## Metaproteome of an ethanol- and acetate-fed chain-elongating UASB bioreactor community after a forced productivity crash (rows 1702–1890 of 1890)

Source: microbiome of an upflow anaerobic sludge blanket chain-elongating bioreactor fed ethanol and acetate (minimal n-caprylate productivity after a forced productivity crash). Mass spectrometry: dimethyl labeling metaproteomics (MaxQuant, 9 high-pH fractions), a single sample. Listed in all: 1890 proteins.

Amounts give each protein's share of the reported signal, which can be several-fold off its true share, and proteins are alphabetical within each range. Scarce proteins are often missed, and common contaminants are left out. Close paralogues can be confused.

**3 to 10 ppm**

| Id | Protein name |
| --- | --- |
| AFAEDCOF_04980 | Putative NAD(P)H-dependent FMN-containing oxidoreductase YwqN - Anaerotignum |
| AFAEDCOF_06901 | hypothetical protein - unclassified Clostridium |
| AFEONCJP_03166 | 1-deoxy-D-xylulose-5-phosphate synthase - Anaerolineae |
| AJLMCLJA_02506 | hypothetical protein - Desulfovibrio |
| BBGHBLBN_00014 | hypothetical protein - Unknown |
| BKBEAHCH_00132 | hypothetical protein - Butyricicoccus |
| BLCCOBKB_01518 | Inosine-5-monophosphate dehydrogenase - Clostridium kluyveri |
| BLCCOBKB_01909 | Anthranilate phosphoribosyltransferase - Clostridium kluyveri |
| BLCCOBKB_02250 | O-acetyl-L-homoserine sulfhydrylase - Clostridium kluyveri |
| BLCCOBKB_02461 | Shikimate dehydrogenase (NADP(+)) - Clostridium kluyveri |
| BLCCOBKB_03716 | Branched-chain-amino-acid aminotransferase - Clostridium kluyveri |
| BLCCOBKB_04060 | Trigger factor - Clostridium kluyveri |
| BMANEDBH_01151 | 2,4-diaminopentanoate dehydrogenase - Unknown |
| BMANEDBH_02714 | hypothetical protein - Clostridiaceae |
| BPGFBMHO_00108 | Caffeyl-CoA reductase-Etf complex subunit CarD - Ruminococcaceae bacterium HV4-5-B5C |
| CGNLGMEB_01073 | putative protein - Methanobacterium congolense |
| CGNLGMEB_01484 | Isopentenyl-diphosphate delta-isomerase - Methanobacterium congolense |
| CGNLGMEB_01637 | hypothetical protein - Methanobacterium congolense |
| CGNLGMEB_02375 | 1-(5-phosphoribosyl)-5-[(5-phosphoribosylamino)methylideneamino] imidazole-4-carboxamide isomerase - Methanobacterium congolense |
| DKENKKIK_00287 | putative metal-dependent hydrolase YjjV - Clostridiales bacterium |
| DKENKKIK_01370 | hypothetical protein - Clostridiales |
| DOMFCAEI_00861 | hypothetical protein - Unknown |
| DOMFCAEI_01180 | hypothetical protein - Slackia heliotrinireducens |
| DOMFCAEI_01532 | Pyruvate:ferredoxin oxidoreductase - Eggerthella |
| DOMFCAEI_03650 | hypothetical protein - Unknown |
| DPGFIJCD_00274 | 30S ribosomal protein S10 - Actinobacteria |
| ENPLCKIN_00784 | Polyribonucleotide nucleotidyltransferase - Unknown |
| ENPLCKIN_02042 | Transcriptional regulatory protein ros - Unknown |
| EOEMFCMO_01629 | hypothetical protein - Tissierellia sp. JN-28 |
| FBMCFOHI_01021 | hypothetical protein - Methanobacterium congolense |
| FBMCFOHI_01092 | Vitamin B12 import ATP-binding protein BtuD - Methanobacterium congolense |
| FBMCFOHI_01243 | putative ABC transporter ATP-binding protein YknY - Methanobacterium congolense |
| FBMCFOHI_01295 | hypothetical protein - Methanobacterium congolense |
| FBMCFOHI_01317 | hypothetical protein - Methanobacterium congolense |
| FBMCFOHI_01484 | GTP cyclohydrolase FolE2 - Methanobacterium congolense |
| FBMCFOHI_01671 | hypothetical protein - Methanobacterium congolense |
| FBMCFOHI_01714 | Oxalate oxidoreductase subunit beta - Methanobacterium congolense |
| FBMCFOHI_01838 | Amidophosphoribosyltransferase - Methanobacterium congolense |
| FBMCFOHI_01897 | Succinate--CoA ligase |
| FBMCFOHI_01990 | hypothetical protein - Methanobacterium congolense |
| GIECBLKB_00200 | 4-hydroxy-tetrahydrodipicolinate synthase - Desulfovibrio |
| GIECBLKB_00250 | hypothetical protein - Desulfovibrio legallii |
| GIECBLKB_01681 | 2-amino-4-deoxychorismate dehydrogenase - Desulfovibrio |
| GIECBLKB_01874 | hypothetical protein - Desulfovibrio |
| GIECBLKB_02618 | hypothetical protein - unclassified Desulfovibrio |
| IFBLFBGO_05966 | D-galactose-binding periplasmic protein - Unknown |
| IFBLFBGO_06828 | Reverse rubrerythrin-2 - Unknown |
| IFBLFBGO_07438 | hypothetical protein - Clostridium sp. KNHs216 |
| IFBLFBGO_08222 | hypothetical protein - Unknown |
| IFBLFBGO_08478 | UDP-N-acetylenolpyruvoylglucosamine reductase - Clostridiales bacterium |
| ILIDABPK_01656 | Periplasmic |
| ILIDABPK_02940 | hypothetical protein - Eggerthellaceae |
| ILIDABPK_03066 | Nucleoid-associated protein - Slackia |
| ILIDABPK_03363 | hypothetical protein - Unknown |
| ILIDABPK_03374 | Protein GrpE - Olsenella |
| JIJBAPEB_00397 | hypothetical protein - Unknown |
| JIJBAPEB_00613 | hypothetical protein - Acholeplasma |
| JIJBAPEB_00928 | Glyceraldehyde-3-phosphate dehydrogenase - Unknown |
| KAMHCGAJ_00685 | Vitamin B12 import ATP-binding protein BtuD - Burkholderiales |
| KAMHCGAJ_01005 | Mannosylglucosyl-3-phosphoglycerate phosphatase - Clostridia bacterium |
| KAMHCGAJ_01119 | hypothetical protein - Sphaerochaeta |
| KAMHCGAJ_01300 | hypothetical protein - Butyrivibrio |
| KAMHCGAJ_01764 | Hydroxylamine reductase - uncultured Clostridium sp. |
| KDODCLLP_01247 | Pyruvate, phosphate dikinase - Flavonifractor plautii |
| KDODCLLP_02727 | hypothetical protein - Oscillibacter valericigenes |
| KFCLHKAO_00031 | hypothetical protein - Unknown |
| KFDDNJIB_00468 | hypothetical protein - Pseudoclavibacter caeni |
| KGNDNHFD_02214 | NADP-reducing hydrogenase subunit HndA |
| KJLIKIDI_00066 | hypothetical protein - Unknown |
| LFLGAOMM_05325 | Cell division protein FtsZ - Firmicutes |
| LFLGAOMM_08018 | Mycothione reductase - Oscillibacter valericigenes |
| LFLGAOMM_08297 | Putative aminopeptidase YsdC - Clostridiales |
| LFLGAOMM_08359 | Anthranilate synthase component 1 - Peptococcaceae |
| LFLGAOMM_08368 | hypothetical protein - Clostridiales bacterium |
| LFLGAOMM_08445 | 3-oxo-tetronate 4-phosphate decarboxylase - Unknown |
| LFLGAOMM_08892 | Amino-acid carrier protein AlsT - Clostridiales bacterium |
| LFLGAOMM_08929 | Dihydrolipoyl dehydrogenase 3 - Oscillibacter ruminantium |
| LFLGAOMM_08954 | Ribonuclease Y - Clostridiales bacterium |
| LFLGAOMM_09028 | Histidine--tRNA ligase - Clostridiales bacterium |
| LFLGAOMM_09052 | hypothetical protein - Clostridiales bacterium |
| LFLGAOMM_09059 | Ribosomal large subunit pseudouridine synthase D - Clostridiales bacterium |
| LFLGAOMM_09099 | hypothetical protein - Intestinimonas massiliensis |
| LFLGAOMM_09140 | Methionine--tRNA ligase - Clostridiales bacterium |
| LFLGAOMM_09814 | Dihydroxy-acid dehydratase - Clostridiales bacterium |
| LFLGAOMM_12271 | Desulfoferrodoxin - Pseudoflavonifractor sp. Marseille-P3106 |
| MIOKOMPF_01508 | Carnitine transport ATP-binding protein OpuCA - Clostridium kluyveri |
| MIOKOMPF_01879 | Myo-inositol 2-dehydrogenase - Clostridium kluyveri NBRC 12016 |
| MIOKOMPF_02520 | Transcription termination factor Rho - Clostridium kluyveri NBRC 12016 |
| MIOKOMPF_02975 | Lysine--tRNA ligase - Clostridium kluyveri |
| MIOKOMPF_03011 | DNA-directed RNA polymerase subunit beta - Clostridium kluyveri |
| MIOKOMPF_03034 | 50S ribosomal protein L18 - Clostridium kluyveri |
| MIOKOMPF_03335 | Monoacylglycerol lipase - Clostridium kluyveri |
| MIOKOMPF_03388 | hypothetical protein - Clostridium kluyveri |
| MIOKOMPF_04387 | Translation initiation factor IF-2 - Clostridium kluyveri |
| MIOKOMPF_04414 | Glyceraldehyde-3-phosphate dehydrogenase - Clostridium kluyveri |
| MIOKOMPF_05922 | hypothetical protein - Clostridium kluyveri |
| NCPHFAEJ_00155 | Aspartate--tRNA(Asp/Asn) ligase - Methanobacterium congolense |
| NKMFDIJA_00292 | Molybdate-binding protein ModA - unclassified Dehalobacter |
| NKMFDIJA_00717 | DNA-binding protein HU - unclassified Desulfosporosinus |
| OLPPEDCA_02704 | Propanediol utilization protein PduA - Paenibacillaceae |
| PAGFIMGN_00194 | hypothetical protein - Unknown |
| PAGFIMGN_01324 | Glutathione hydrolase proenzyme - Unknown |
| PAGFIMGN_02212 | Aldehyde dehydrogenase - Unknown |
| PAGFIMGN_02280 | Inorganic pyrophosphatase - Unknown |
| PAGFIMGN_02284 | GTP-binding protein TypA/BipA - Unknown |
| PCICCDGE_00361 | hypothetical protein - Clostridiales bacterium oral taxon 876 |
| PCICCDGE_03028 | hypothetical protein - Clostridium sp. P21 |
| PCICCDGE_05479 | 3-hydroxybutyryl-CoA dehydrogenase - Clostridiaceae |
| PCMBKECE_00391 | hypothetical protein - Sphaerochaeta pleomorpha |
| PDNOGKOG_00745 | hypothetical protein - Unknown |
| PDNOGKOG_00854 | Cell division protein FtsZ - Unknown |
| PGJIDHHF_02526 | Triosephosphate isomerase - Bacteroides |
| POFJKABE_00421 | TonB-dependent receptor P3 - Bacteroides uniformis |
| POFJKABE_01617 | hypothetical protein - Dysgonomonas |

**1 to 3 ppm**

| Gene or accession | Description |
| --- | --- |
| AFAEDCOF_03434 | hypothetical protein - Clostridium ljungdahlii |
| AFAEDCOF_07260 | Corrinoid adenosyltransferase - Clostridium sp. JN-9 |
| AFAEDCOF_12402 | Methylcorrinoid:tetrahydrofolate methyltransferase - Methanobacterium congolense |
| BALNKIIK_04154 | Hydroxylamine reductase - Clostridiales |
| BALNKIIK_06902 | hypothetical protein - Oscillibacter valericigenes |
| BKBEAHCH_00028 | Chloramphenicol acetyltransferase 2 - Lachnospiraceae |
| BLCCOBKB_01725 | Glutamate--tRNA ligase - Clostridium kluyveri |
| BLCCOBKB_01858 | Ribonuclease J1 - Clostridium kluyveri |
| BLCCOBKB_02463 | Chorismate synthase - Clostridium kluyveri |
| BLCCOBKB_03463 | hypothetical protein - Clostridium kluyveri |
| BMANEDBH_01969 | FMN reductase |
| CGNLGMEB_00124 | 4-hydroxy-tetrahydrodipicolinate reductase - Methanobacterium congolense |
| CGNLGMEB_00472 | hypothetical protein - Methanobacterium congolense |
| CGNLGMEB_00551 | hypothetical protein - Methanobacterium congolense |
| CGNLGMEB_01556 | hypothetical protein - Methanobacterium congolense |
| CGNLGMEB_01868 | Protein translocase subunit SecDF - Methanobacterium congolense |
| CGNLGMEB_02061 | hypothetical protein - Methanobacterium paludis |
| CGNLGMEB_02433 | Flavoredoxin - Methanobacterium congolense |
| DOMFCAEI_00834 | DNA-directed RNA polymerase subunit beta - Streptococcus |
| ENPLCKIN_01521 | hypothetical protein - Unknown |
| FBMCFOHI_00561 | 2-phosphonomethylmalate synthase - Methanobacterium congolense |
| FBMCFOHI_00666 | hypothetical protein - Methanobacterium congolense |
| FBMCFOHI_01124 | hypothetical protein - Methanobacterium congolense |
| FBMCFOHI_01140 | Phosphoribosylamine--glycine ligase - Methanobacterium congolense |
| FBMCFOHI_01930 | D-aminoacyl-tRNA deacylase - Methanobacterium congolense |
| FBMCFOHI_02577 | Ferredoxin-type protein NapF - Methanobacterium congolense |
| FBMCFOHI_02791 | hypothetical protein - Methanobacterium congolense |
| GIECBLKB_00376 | Peptidoglycan-associated lipoprotein - Desulfovibrio |
| GIECBLKB_01068 | hypothetical protein - Desulfovibrio sp. AM18-2 |
| GOLHJKAP_01035 | Bacitracin export ATP-binding protein BceA - Unknown |
| IELELBAD_04555 | Desulfoferrodoxin - Clostridiales |
| IELELBAD_04579 | Na(+)-translocating ferredoxin:NAD(+) oxidoreductase complex subunit C - Intestinimonas timonensis |
| IFANIBPA_01807 | Ribosome-recycling factor - Oscillibacter valericigenes |
| IFANIBPA_04389 | Chaperone protein DnaK - Oscillibacter valericigenes |
| IFBLFBGO_00905 | Bacterial non-heme ferritin - Clostridiales |
| IFBLFBGO_06886 | Thioredoxin 1 - Unknown |
| IFBLFBGO_06972 | Desulfoferrodoxin - Lachnoclostridium |
| IFBLFBGO_08110 | hypothetical protein - Clostridiales bacterium |
| IFBLFBGO_08260 | dCTP deaminase, dUMP-forming - Clostridiales |
| IFBLFBGO_08498 | Alanine racemase 1 - Clostridiales bacterium |
| ILIDABPK_02601 | DNA-directed RNA polymerase subunit alpha - Unknown |
| ILIDABPK_03282 | N5-carboxyaminoimidazole ribonucleotide mutase - Olsenella |
| JIJBAPEB_01375 | Fructose-bisphosphate aldolase class 1 - Paenibacillus |
| JPEMCKNK_00993 | Branched-chain-amino-acid aminotransferase |
| KAMHCGAJ_01285 | Ditrans,polycis-undecaprenyl-diphosphate synthase ((2E,6E)-farnesyl-diphosphate specific) - Bacteria candidate phyla |
| KAMHCGAJ_02949 | L-cystine-binding protein FliY - Unknown |
| KDODCLLP_01397 | hypothetical protein - Unknown |
| KGNDNHFD_08276 | Desulfoferrodoxin - Unknown |
| LFLGAOMM_07810 | hypothetical protein - Unknown |
| LFLGAOMM_08154 | Phosphoglucomutase - Clostridiales bacterium NK3B98 |
| LFLGAOMM_08549 | hypothetical protein - Clostridiales bacterium |
| LFLGAOMM_08676 | Argininosuccinate lyase - Clostridiales bacterium |
| LFLGAOMM_08936 | Cyclic-di-AMP phosphodiesterase GdpP - Clostridiales bacterium |
| LNGFPPGJ_00698 | hypothetical protein - Tissierellaceae |
| MDEDMIJH_00194 | Putative aldehyde dehydrogenase AldA - Marasmitruncus massiliensis |
| MIOKOMPF_02905 | hypothetical protein - Clostridium kluyveri |
| MIOKOMPF_02986 | Elongation factor G - Clostridium kluyveri |
| MIOKOMPF_03577 | Threonine synthase - Clostridium kluyveri |
| MIOKOMPF_04266 | Cysteine desulfurase IscS - Clostridium kluyveri |
| MIOKOMPF_04626 | N-acetyl-gamma-glutamyl-phosphate reductase - Clostridium kluyveri |
| MIOKOMPF_04914 | hypothetical protein - Clostridium kluyveri |
| MIOKOMPF_05294 | hypothetical protein - Clostridium kluyveri |
| OKPNLINN_00847 | hypothetical protein - Intestinimonas timonensis |
| PCICCDGE_01073 | UDP-N-acetylglucosamine--N-acetylmuramyl-(pentapeptide) pyrophosphoryl-undecaprenol N-acetylglucosamine transferase - Clostridium |
| POFJKABE_00419 | TonB-dependent receptor SusC - Bacteroides |
| POFJKABE_01576 | Glyceraldehyde-3-phosphate dehydrogenase A - Bacteroides |

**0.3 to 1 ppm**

| Id | Name |
| --- | --- |
| BKBEAHCH_00609 | hypothetical protein - Unknown |
| BLCCOBKB_02500 | NADH oxidase - Clostridium kluyveri |
| BMANEDBH_01032 | hypothetical protein - Unknown |
| FBMCFOHI_02776 | 2-amino-4-deoxychorismate dehydrogenase - Methanobacterium congolense |
| GMDNICGN_01082 | hypothetical protein - Lachnospiraceae |
| IELELBAD_00268 | Lactate racemase - Caproiciproducens sp. NJN-50 |
| ILIDABPK_03048 | Fumarate reductase flavoprotein subunit - Eggerthellaceae |
| KDODCLLP_03712 | Acyl-CoA dehydrogenase, short-chain specific - Oscillibacter ruminantium |
| PDNOGKOG_00667 | 50S ribosomal protein L27 - Unknown |